## CD630_05280 Peptidase M20 domain-containing protein 2, Clostridioides difficile

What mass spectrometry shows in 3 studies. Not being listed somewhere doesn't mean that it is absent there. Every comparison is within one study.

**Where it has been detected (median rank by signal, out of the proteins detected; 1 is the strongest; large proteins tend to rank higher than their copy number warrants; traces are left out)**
• cultured cells (Clostridioides difficile with Agathobacter rectalis) | no. 420 of 1700 (1 study)
• cultured cells | no. 780 of 1600 (3 studies, 520 to 780)

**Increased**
• Clostridioides difficile 630 grown anaerobically in mGAM medium; co-culture with Agathobacter rectalis vs mono-culture: 2.2× (n=4)